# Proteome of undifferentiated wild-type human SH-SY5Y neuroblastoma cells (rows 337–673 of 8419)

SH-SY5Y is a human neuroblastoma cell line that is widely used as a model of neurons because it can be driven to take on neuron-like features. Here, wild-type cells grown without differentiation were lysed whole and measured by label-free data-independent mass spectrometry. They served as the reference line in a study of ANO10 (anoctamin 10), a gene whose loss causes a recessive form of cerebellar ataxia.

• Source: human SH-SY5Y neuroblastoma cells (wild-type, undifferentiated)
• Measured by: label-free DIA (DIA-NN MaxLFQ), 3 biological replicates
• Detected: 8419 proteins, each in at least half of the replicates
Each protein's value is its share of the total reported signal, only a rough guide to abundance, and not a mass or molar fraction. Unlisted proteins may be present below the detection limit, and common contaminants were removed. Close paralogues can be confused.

| rank | gene | protein name | share (ppm) |
| --- | --- | --- | --- |
| 337 | PDLIM7 | PDZ and LIM domain protein 7 | 490 |
| 338 | LTA4H | Leukotriene A-4 hydrolase | 480 |
| 339 | ELAVL1 | ELAV-like protein 1 | 480 |
| 340 | ATP1A1 | Sodium/potassium-transporting ATPase subunit alpha-1 | 480 |
| 341 | RPN2 | Dolichyl-diphosphooligosaccharide--protein glycosyltransferase subunit 2 | 480 |
| 342 | PSMA6 | Proteasome subunit alpha type-6 | 480 |
| 343 | PSMC5 | 26S proteasome regulatory subunit 8 | 480 |
| 344 | PSMD5 | 26S proteasome non-ATPase regulatory subunit 5 | 470 |
| 345 | BCAP31 | B-cell receptor-associated protein 31 | 470 |
| 346 | CTSB | Cathepsin B | 470 |
| 347 | DARS1 | Aspartate--tRNA ligase, cytoplasmic | 470 |
| 348 | RPLP0 | Large ribosomal subunit protein uL10 | 470 |
| 349 | FAM3C | Protein FAM3C | 470 |
| 350 | PPP2R1A | Serine/threonine-protein phosphatase 2A 65 kDa regulatory subunit A alpha isoform | 460 |
| 351 | ARPC2 | Actin-related protein 2/3 complex subunit 2 | 460 |
| 352 | EZR | Ezrin | 460 |
| 353 | VAT1 | Synaptic vesicle membrane protein VAT-1 homolog | 460 |
| 354 | ARL6IP5 | PRA1 family protein 3 | 460 |
| 355 | EIF4G1 | Eukaryotic translation initiation factor 4 gamma 1 | 460 |
| 356 | PSMA3 | Proteasome subunit alpha type-3 | 460 |
| 357 | SRSF6 | Serine/arginine-rich splicing factor 6 | 460 |
| 358 | SRP9 | Signal recognition particle 9 kDa protein | 460 |
| 359 | HM13 | Signal peptide peptidase | 460 |
| 360 | CD44 | CD44 antigen | 460 |
| 361 | NUCKS1 | Nuclear ubiquitous casein and cyclin-dependent kinase substrate 1 | 450 |
| 362 | MATR3 | Matrin-3 | 450 |
| 363 | SF3B2 | Splicing factor 3B subunit 2 | 450 |
| 364 | HADHA | Trifunctional enzyme subunit alpha, mitochondrial | 450 |
| 365 | EEF1B2 | Elongation factor 1-beta | 450 |
| 366 | CD151 | CD151 antigen | 450 |
| 367 | PGAM1 | Phosphoglycerate mutase 1 | 450 |
| 368 | U2AF2 | Splicing factor U2AF 65 kDa subunit | 450 |
| 369 | HMGA1 | High mobility group protein HMG-I/HMG-Y | 440 |
| 370 | RBM3 | RNA-binding protein 3 | 440 |
| 371 | HMGB3 | High mobility group protein B3 | 440 |
| 372 | HNRNPR | Heterogeneous nuclear ribonucleoprotein R | 440 |
| 373 | PPA1 | Inorganic pyrophosphatase | 440 |
| 374 | COPB1 | Coatomer subunit beta | 440 |
| 375 | DDX21 | Nucleolar RNA helicase 2 | 440 |
| 376 | PABPC4 | Polyadenylate-binding protein 4 | 440 |
| 377 | LMAN2 | Vesicular integral-membrane protein VIP36 | 440 |
| 378 | EEF1D | Elongation factor 1-delta | 440 |
| 379 | PSMA4 | Proteasome subunit alpha type-4 | 440 |
| 380 | UBE2I | SUMO-conjugating enzyme UBC9 | 440 |
| 381 | GNAI1 | Guanine nucleotide-binding protein G(i) subunit alpha-1 | 430 |
| 382 | SLC25A3 | Solute carrier family 25 member 3 | 430 |
| 383 | XRCC6 | X-ray repair cross-complementing protein 6 | 430 |
| 384 | CDC42 | Cell division control protein 42 homolog | 430 |
| 385 | CSRP2 | Cysteine and glycine-rich protein 2 | 430 |
| 386 | RDH10 | Retinol dehydrogenase 10 | 430 |
| 387 | RNPEP | Aminopeptidase B | 430 |
| 388 | HP1BP3 | Heterochromatin protein 1-binding protein 3 | 430 |
| 389 | SEPTIN9 | Septin-9 | 420 |
| 390 | CNN2 | Calponin-2 | 420 |
| 391 | KHDRBS1 | KH domain-containing, RNA-binding, signal transduction-associated protein 1 | 420 |
| 392 | ITGA4 | Integrin alpha-4 | 420 |
| 393 | HK1 | Hexokinase-1 | 420 |
| 394 | MAPRE1 | Microtubule-associated protein RP/EB family member 1 | 420 |
| 395 | LMNB2 | Lamin-B2 | 420 |
| 396 | FKBP4 | Peptidyl-prolyl cis-trans isomerase FKBP4 | 410 |
| 397 | TJP1 | Tight junction protein 1 | 410 |
| 398 | UBE2M | NEDD8-conjugating enzyme Ubc12 | 410 |
| 399 | PA2G4 | Proliferation-associated protein 2G4 | 410 |
| 400 | HYOU1 | Hypoxia up-regulated protein 1 | 410 |
| 401 | PSMB7 | Proteasome subunit beta type-7 | 410 |
| 402 | PABPC1 | Polyadenylate-binding protein 1 | 410 |
| 403 | PRMT5 | Protein arginine N-methyltransferase 5 | 410 |
| 404 | SPTAN1 | Spectrin alpha chain, non-erythrocytic 1 | 410 |
| 405 | LARP4 | La-related protein 4 | 410 |
| 406 | SCARB2 | Lysosome membrane protein 2 | 400 |
| 407 | CLASP2 | CLIP-associating protein 2 | 400 |
| 408 | ECH1 | Delta(3,5)-Delta(2,4)-dienoyl-CoA isomerase, mitochondrial | 400 |
| 409 | STMN1 | Stathmin | 400 |
| 410 | BRMS1 | Breast cancer metastasis-suppressor 1 | 400 |
| 411 | EIF3E | Eukaryotic translation initiation factor 3 subunit E | 400 |
| 412 | MAP4 | Microtubule-associated protein 4 | 400 |
| 413 | CBR1 | Carbonyl reductase [NADPH] 1 | 400 |
| 414 | PRPF19 | Pre-mRNA-processing factor 19 | 400 |
| 415 | CAP1 | Adenylyl cyclase-associated protein 1 | 400 |
| 416 | PSMA7 | Proteasome subunit alpha type-7 | 400 |
| 417 | MYOF | Myoferlin | 400 |
| 418 | USP5 | Ubiquitin carboxyl-terminal hydrolase 5 | 390 |
| 419 | EPRS1 | Bifunctional glutamate/proline--tRNA ligase | 390 |
| 420 | GNB1 | Guanine nucleotide-binding protein G(I)/G(S)/G(T) subunit beta-1 | 390 |
| 421 | CYB5R3 | NADH-cytochrome b5 reductase 3 | 390 |
| 422 | FH | Fumarate hydratase, mitochondrial | 390 |
| 423 | TARS1 | Threonine--tRNA ligase 1, cytoplasmic | 390 |
| 424 | SHMT2 | Serine hydroxymethyltransferase, mitochondrial | 390 |
| 425 | DDX3X | ATP-dependent RNA helicase DDX3X | 380 |
| 426 | PSMA1 | Proteasome subunit alpha type-1 | 380 |
| 427 | ATP5F1C | ATP synthase F(1) complex subunit gamma, mitochondrial | 380 |
| 428 | DIS3L | DIS3-like exonuclease 1 | 380 |
| 429 | EIF3H | Eukaryotic translation initiation factor 3 subunit H | 380 |
| 430 | EIF3A | Eukaryotic translation initiation factor 3 subunit A | 380 |
| 431 | IMPDH2 | Inosine-5'-monophosphate dehydrogenase 2 | 380 |
| 432 | HSD17B10 | 3-hydroxyacyl-CoA dehydrogenase type-2 | 380 |
| 433 | ARCN1 | Coatomer subunit delta | 380 |
| 434 | DDX6 | Probable ATP-dependent RNA helicase DDX6 | 380 |
| 435 | CAVIN1 | Caveolae-associated protein 1 | 380 |
| 436 | HDLBP | Vigilin | 380 |
| 437 | ADSS2 | Adenylosuccinate synthetase isozyme 2 | 370 |
| 438 | PSMB4 | Proteasome subunit beta type-4 | 370 |
| 439 | PSME1 | Proteasome activator complex subunit 1 | 370 |
| 440 | HNRNPH3 | Heterogeneous nuclear ribonucleoprotein H3 | 370 |
| 441 | EIF4A3 | Eukaryotic initiation factor 4A-III | 370 |
| 442 | PPP1CA | Serine/threonine-protein phosphatase PP1-alpha catalytic subunit | 370 |
| 443 | HSPH1 | Heat shock protein 105 kDa | 370 |
| 444 | PRDX5 | Peroxiredoxin-5, mitochondrial | 370 |
| 445 | XRCC5 | X-ray repair cross-complementing protein 5 | 370 |
| 446 | IDH1 | Isocitrate dehydrogenase [NADP] cytoplasmic | 370 |
| 447 | PSMD13 | 26S proteasome non-ATPase regulatory subunit 13 | 370 |
| 448 | DBNL | Drebrin-like protein | 370 |
| 449 | IGF2BP3 | Insulin-like growth factor 2 mRNA-binding protein 3 | 360 |
| 450 | SPCS2 | Signal peptidase complex subunit 2 | 360 |
| 451 | PPME1 | Protein phosphatase methylesterase 1 | 360 |
| 452 | PPA2 | Inorganic pyrophosphatase 2, mitochondrial | 360 |
| 453 | GMPS | GMP synthase [glutamine-hydrolyzing] | 360 |
| 454 | ETF1 | Eukaryotic peptide chain release factor subunit 1 | 360 |
| 455 | ANP32B | Acidic leucine-rich nuclear phosphoprotein 32 family member B | 360 |
| 456 | MTHFD1 | C-1-tetrahydrofolate synthase, cytoplasmic | 360 |
| 457 | PSMC2 | 26S proteasome regulatory subunit 7 | 360 |
| 458 | EIF2S1 | Eukaryotic translation initiation factor 2 subunit 1 | 360 |
| 459 | FHL1 | Four and a half LIM domains protein 1 | 360 |
| 460 | RRM2 | Ribonucleoside-diphosphate reductase subunit M2 | 360 |
| 461 | CAV1 | Caveolin-1 | 360 |
| 462 | PSMC3 | 26S proteasome regulatory subunit 6A | 360 |
| 463 | MCTS1 | Malignant T-cell-amplified sequence 1 | 360 |
| 464 | RNF213 | E3 ubiquitin-protein ligase RNF213 | 360 |
| 465 | STRAP | Serine-threonine kinase receptor-associated protein | 360 |
| 466 | EDF1 | Endothelial differentiation-related factor 1 | 360 |
| 467 | HADHB | Trifunctional enzyme subunit beta, mitochondrial | 360 |
| 468 | SNRNP70 | U1 small nuclear ribonucleoprotein 70 kDa | 360 |
| 469 | HNRNPDL | Heterogeneous nuclear ribonucleoprotein D-like | 360 |
| 470 | PSMD3 | 26S proteasome non-ATPase regulatory subunit 3 | 360 |
| 471 | EIF3I | Eukaryotic translation initiation factor 3 subunit I | 350 |
| 472 | NUTF2 | Nuclear transport factor 2 | 350 |
| 473 | RBM14 | RNA-binding protein 14 | 350 |
| 474 | COPB2 | Coatomer subunit beta' | 350 |
| 475 | PYGL | Glycogen phosphorylase, liver form | 350 |
| 476 | EIF3B | Eukaryotic translation initiation factor 3 subunit B | 350 |
| 477 | CAD | Multifunctional protein CAD | 350 |
| 478 | ARL8B | ADP-ribosylation factor-like protein 8B | 350 |
| 479 | NAV2 | Neuron navigator 2 | 350 |
| 480 | CLIC4 | Chloride intracellular channel protein 4 | 350 |
| 481 | NSF | Vesicle-fusing ATPase | 350 |
| 482 | PRKDC | DNA-dependent protein kinase catalytic subunit | 350 |
| 483 | IQGAP1 | Ras GTPase-activating-like protein IQGAP1 | 350 |
| 484 | DOCK11 | Dedicator of cytokinesis protein 11 | 350 |
| 485 | BCLAF1 | Bcl-2-associated transcription factor 1 | 350 |
| 486 | PSMD11 | 26S proteasome non-ATPase regulatory subunit 11 | 350 |
| 487 | PSME2 | Proteasome activator complex subunit 2 | 340 |
| 488 | CBX1 | Chromobox protein homolog 1 | 340 |
| 489 | SUPT16H | FACT complex subunit SPT16 | 340 |
| 490 | LMAN1 | Protein ERGIC-53 | 340 |
| 491 | ILF2 | Interleukin enhancer-binding factor 2 | 340 |
| 492 | SEC22B | Vesicle-trafficking protein SEC22b | 340 |
| 493 | PSMB5 | Proteasome subunit beta type-5 | 340 |
| 494 | ASPH | Aspartyl/asparaginyl beta-hydroxylase | 340 |
| 495 | SFXN1 | Sideroflexin-1 | 340 |
| 496 | SYNCRIP | Heterogeneous nuclear ribonucleoprotein Q | 340 |
| 497 | CAND1 | Cullin-associated NEDD8-dissociated protein 1 | 340 |
| 498 | RBM8A | RNA-binding protein 8A | 340 |
| 499 | PSMD12 | 26S proteasome non-ATPase regulatory subunit 12 | 330 |
| 500 | TARDBP | TAR DNA-binding protein 43 | 330 |
| 501 | SRM | Spermidine synthase | 330 |
| 502 | HNRNPUL2 | Heterogeneous nuclear ribonucleoprotein U-like protein 2 | 330 |
| 503 | ERP29 | Endoplasmic reticulum resident protein 29 | 330 |
| 504 | HMGN1 | Non-histone chromosomal protein HMG-14 | 330 |
| 505 | EIF4H | Eukaryotic translation initiation factor 4H | 330 |
| 506 | KPNA2 | Importin subunit alpha-1 | 330 |
| 507 | LIMA1 | LIM domain and actin-binding protein 1 | 330 |
| 508 | VDAC3 | Non-selective voltage-gated ion channel VDAC3 | 330 |
| 509 | PALLD | Palladin | 330 |
| 510 | DDX39B | Spliceosome RNA helicase DDX39B | 330 |
| 511 | IPO5 | Importin-5 | 330 |
| 512 | AHNAK2 | Protein AHNAK2 | 330 |
| 513 | ACAA2 | 3-ketoacyl-CoA thiolase, mitochondrial | 330 |
| 514 | GNAI3 | Guanine nucleotide-binding protein G(i) subunit alpha-3 | 330 |
| 515 | SPTBN1 | Spectrin beta chain, non-erythrocytic 1 | 330 |
| 516 | PLS3 | Plastin-3 | 330 |
| 517 | CNDP2 | Cytosolic non-specific dipeptidase | 320 |
| 518 | DDX1 | ATP-dependent RNA helicase DDX1 | 320 |
| 519 | WDR43 | WD repeat-containing protein 43 | 320 |
| 520 | SLC25A1 | Tricarboxylate transport protein, mitochondrial | 320 |
| 521 | ARHGAP1 | Rho GTPase-activating protein 1 | 320 |
| 522 | TXNL1 | Thioredoxin-like protein 1 | 320 |
| 523 | CD63 | CD63 antigen | 320 |
| 524 | ATP5MK | ATP synthase F(0) complex subunit k, mitochondrial | 320 |
| 525 | SEC31A | Protein transport protein Sec31A | 320 |
| 526 | HARS1 | Histidine--tRNA ligase, cytoplasmic | 320 |
| 527 | MAT2A | S-adenosylmethionine synthase isoform type-2 | 320 |
| 528 | EIF4B | Eukaryotic translation initiation factor 4B | 320 |
| 529 | GTF2I | General transcription factor II-I | 320 |
| 530 | TPD52L2 | Tumor protein D54 | 320 |
| 531 | CALU | Calumenin | 320 |
| 532 | YWHAH | 14-3-3 protein eta | 320 |
| 533 | SSR1 | Translocon-associated protein subunit alpha | 320 |
| 534 | PHGDH | D-3-phosphoglycerate dehydrogenase | 320 |
| 535 | CDV3 | Protein CDV3 homolog | 320 |
| 536 | ALDH18A1 | Delta-1-pyrroline-5-carboxylate synthase | 310 |
| 537 | VPS35 | Vacuolar protein sorting-associated protein 35 | 310 |
| 538 | LASP1 | LIM and SH3 domain protein 1 | 310 |
| 539 | VAPA | Vesicle-associated membrane protein-associated protein A | 310 |
| 540 | TMEM43 | Transmembrane protein 43 | 310 |
| 541 | BZW1 | eIF5-mimic protein 2 | 310 |
| 542 | PSMD6 | 26S proteasome non-ATPase regulatory subunit 6 | 310 |
| 543 | RAB5C | Ras-related protein Rab-5C | 310 |
| 544 | ACADVL | Very long-chain specific acyl-CoA dehydrogenase, mitochondrial | 310 |
| 545 | TBCB | Tubulin-folding cofactor B | 310 |
| 546 | RALY | RNA-binding protein Raly | 310 |
| 547 | DYNC1H1 | Cytoplasmic dynein 1 heavy chain 1 | 310 |
| 548 | EIF2S2 | Eukaryotic translation initiation factor 2 subunit 2 | 310 |
| 549 | MYO1C | Unconventional myosin-Ic | 310 |
| 550 | FUBP1 | Far upstream element-binding protein 1 | 310 |
| 551 | DNAJA2 | DnaJ homolog subfamily A member 2 | 310 |
| 552 | APRT | Adenine phosphoribosyltransferase | 310 |
| 553 | TMEM106B | Transmembrane protein 106B | 310 |
| 554 | DLST | Dihydrolipoyllysine-residue succinyltransferase component of 2-oxoglutarate dehydrogenase complex, mitochondrial | 310 |
| 555 | RAP1B | Ras-related protein Rap-1b | 310 |
| 556 | TACC3 | Transforming acidic coiled-coil-containing protein 3 | 300 |
| 557 | HMGB1 | High mobility group protein B1 | 300 |
| 558 | UBL5 | Ubiquitin-like protein 5 | 300 |
| 559 | PSMD8 | 26S proteasome non-ATPase regulatory subunit 8 | 300 |
| 560 | TECR | Very-long-chain enoyl-CoA reductase | 300 |
| 561 | CSRP1 | Cysteine and glycine-rich protein 1 | 300 |
| 562 | TICAM1 | TIR domain-containing adapter molecule 1 | 300 |
| 563 | CRIP2 | Cysteine-rich protein 2 | 300 |
| 564 | PSIP1 | PC4 and SFRS1-interacting protein | 300 |
| 565 | AKAP12 | A-kinase anchor protein 12 | 300 |
| 566 | BUB3 | Mitotic checkpoint protein BUB3 | 300 |
| 567 | SSB | Lupus La protein | 300 |
| 568 | BANF1 | Barrier-to-autointegration factor | 300 |
| 569 | LMO7 | LIM domain only protein 7 | 300 |
| 570 | COL1A1 | Collagen alpha-1(I) chain | 300 |
| 571 | PLOD3 | Multifunctional procollagen lysine hydroxylase and glycosyltransferase LH3 | 300 |
| 572 | BLVRA | Biliverdin reductase A | 300 |
| 573 | TOMM40 | Mitochondrial import receptor subunit TOM40 homolog | 300 |
| 574 | DCTN3 | Dynactin subunit 3 | 300 |
| 575 | UBE2N | Ubiquitin-conjugating enzyme E2 N | 300 |
| 576 | ARHGAP18 | Rho GTPase-activating protein 18 | 290 |
| 577 | CHCHD3 | MICOS complex subunit MIC19 | 290 |
| 578 | PGM1 | Phosphoglucomutase-1 | 290 |
| 579 | NARS1 | Asparagine--tRNA ligase, cytoplasmic | 290 |
| 580 | CDK1 | Cyclin-dependent kinase 1 | 290 |
| 581 | MCM5 | DNA replication licensing factor MCM5 | 290 |
| 582 | NES | Nestin | 290 |
| 583 | DDB1 | DNA damage-binding protein 1 | 290 |
| 584 | TFRC | Transferrin receptor protein 1 | 290 |
| 585 | HNRNPAB | Heterogeneous nuclear ribonucleoprotein A/B | 290 |
| 586 | GRSF1 | G-rich sequence factor 1 | 290 |
| 587 | RAB13 | Ras-related protein Rab-13 | 290 |
| 588 | SAP18 | Histone deacetylase complex subunit SAP18 | 290 |
| 589 | NAMPT | Nicotinamide phosphoribosyltransferase | 290 |
| 590 | MCM7 | DNA replication licensing factor MCM7 | 290 |
| 591 | RAB10 | Ras-related protein Rab-10 | 290 |
| 592 | CHD1L | Chromodomain-helicase-DNA-binding protein 1-like | 290 |
| 593 | FUBP3 | Far upstream element-binding protein 3 | 290 |
| 594 | REXO2 | Oligoribonuclease, mitochondrial | 290 |
| 595 | ESYT1 | Extended synaptotagmin-1 | 290 |
| 596 | EIF3D | Eukaryotic translation initiation factor 3 subunit D | 290 |
| 597 | SF3B3 | Splicing factor 3B subunit 3 | 290 |
| 598 | UQCRQ | Cytochrome b-c1 complex subunit 8 | 290 |
| 599 | PDCD6IP | Programmed cell death 6-interacting protein | 280 |
| 600 | HACD3 | Very-long-chain (3R)-3-hydroxyacyl-CoA dehydratase 3 | 280 |
| 601 | ATP5ME | ATP synthase F(0) complex subunit e, mitochondrial | 280 |
| 602 | KHSRP | Far upstream element-binding protein 2 | 280 |
| 603 | EPHX1 | Epoxide hydrolase 1 | 280 |
| 604 | CRYBG1 | Beta/gamma crystallin domain-containing protein 1 | 280 |
| 605 | SEC61B | Protein transport protein Sec61 subunit beta | 280 |
| 606 | DTYMK | Thymidylate kinase | 280 |
| 607 | NAP1L1 | Nucleosome assembly protein 1-like 1 | 280 |
| 608 | KARS1 | Lysine--tRNA ligase | 280 |
| 609 | TRA2B | Transformer-2 protein homolog beta | 280 |
| 610 | CORO1B | Coronin-1B | 280 |
| 611 | OLA1 | Obg-like ATPase 1 | 280 |
| 612 | MRTO4 | mRNA turnover protein 4 homolog | 280 |
| 613 | M6PR | Cation-dependent mannose-6-phosphate receptor | 280 |
| 614 | ADH5 | Alcohol dehydrogenase class-3 | 280 |
| 615 | ATP5MG | ATP synthase F(0) complex subunit g, mitochondrial | 280 |
| 616 | PGRMC2 | Membrane-associated progesterone receptor component 2 | 280 |
| 617 | ARF5 | ADP-ribosylation factor 5 | 280 |
| 618 | PAK2 | Serine/threonine-protein kinase PAK 2 | 280 |
| 619 | SDHA | Succinate dehydrogenase [ubiquinone] flavoprotein subunit, mitochondrial | 280 |
| 620 | BSG | Basigin | 280 |
| 621 | PAPSS1 | Bifunctional 3'-phosphoadenosine 5'-phosphosulfate synthase 1 | 270 |
| 622 | DPM1 | Dolichol-phosphate mannosyltransferase subunit 1 | 270 |
| 623 | DAZAP1 | DAZ-associated protein 1 | 270 |
| 624 | PSMC6 | 26S proteasome regulatory subunit 10B | 270 |
| 625 | EIF2AK4 | eIF-2-alpha kinase GCN2 | 270 |
| 626 | MYDGF | Myeloid-derived growth factor | 270 |
| 627 | DUT | Deoxyuridine 5'-triphosphate nucleotidohydrolase, mitochondrial | 270 |
| 628 | CCAR2 | Cell cycle and apoptosis regulator protein 2 | 270 |
| 629 | DNAJC8 | DnaJ homolog subfamily C member 8 | 270 |
| 630 | SNU13 | NHP2-like protein 1 | 270 |
| 631 | TBCA | Tubulin-specific chaperone A | 270 |
| 632 | RNH1 | Ribonuclease inhibitor | 270 |
| 633 | LSM4 | U6 snRNA-associated Sm-like protein LSm4 | 270 |
| 634 | RBM10 | RNA-binding protein 10 | 270 |
| 635 | CAPRIN1 | Caprin-1 | 270 |
| 636 | QARS1 | Glutamine--tRNA ligase | 270 |
| 637 | SARNP | SAP domain-containing ribonucleoprotein | 270 |
| 638 | STT3A | Dolichyl-diphosphooligosaccharide--protein glycosyltransferase subunit STT3A | 270 |
| 639 | PLD3 | 5'-3' exonuclease PLD3 | 270 |
| 640 | YARS1 | Tyrosine--tRNA ligase, cytoplasmic | 270 |
| 641 | PAPSS2 | Bifunctional 3'-phosphoadenosine 5'-phosphosulfate synthase 2 | 270 |
| 642 | VTA1 | Vacuolar protein sorting-associated protein VTA1 homolog | 270 |
| 643 | NIPSNAP1 | Protein NipSnap homolog 1 | 270 |
| 644 | SCRN1 | Secernin-1 | 270 |
| 645 | OAT | Ornithine aminotransferase, mitochondrial | 260 |
| 646 | BAG2 | BAG family molecular chaperone regulator 2 | 260 |
| 647 | SYNPO2 | Synaptopodin-2 | 260 |
| 648 | BOLA2 | BolA-like protein 2 | 260 |
| 649 | SF3B1 | Splicing factor 3B subunit 1 | 260 |
| 650 | RCC2 | Protein RCC2 | 260 |
| 651 | BTF3 | Transcription factor BTF3 | 260 |
| 652 | PTPN23 | Tyrosine-protein phosphatase non-receptor type 23 | 260 |
| 653 | PDLIM5 | PDZ and LIM domain protein 5 | 260 |
| 654 | DLD | Dihydrolipoyl dehydrogenase, mitochondrial | 260 |
| 655 | DDX17 | Probable ATP-dependent RNA helicase DDX17 | 260 |
| 656 | PSMB2 | Proteasome subunit beta type-2 | 260 |
| 657 | DNAJC14 | DnaJ homolog subfamily C member 14 | 260 |
| 658 | RPL22L1 | Ribosomal protein eL22-like | 260 |
| 659 | PSME3 | Proteasome activator complex subunit 3 | 260 |
| 660 | GBA1 | Lysosomal acid glucosylceramidase | 260 |
| 661 | SERPINB6 | Serpin B6 | 260 |
| 662 | NEK7 | Serine/threonine-protein kinase Nek7 | 260 |
| 663 | DYNC1I2 | Cytoplasmic dynein 1 intermediate chain 2 | 260 |
| 664 | RTCB | RNA-splicing ligase RtcB homolog | 260 |
| 665 | ERP44 | Endoplasmic reticulum resident protein 44 | 260 |
| 666 | XPO1 | Exportin-1 | 260 |
| 667 | COX4I1 | Cytochrome c oxidase subunit 4 isoform 1, mitochondrial | 260 |
| 668 | THRAP3 | Thyroid hormone receptor-associated protein 3 | 260 |
| 669 | API5 | Apoptosis inhibitor 5 | 260 |
| 670 | EIF3L | Eukaryotic translation initiation factor 3 subunit L | 260 |
| 671 | STK26 | Serine/threonine-protein kinase 26 | 260 |
| 672 | EFTUD2 | 116 kDa U5 small nuclear ribonucleoprotein component | 260 |
| 673 | PRAF2 | PRA1 family protein 2 | 260 |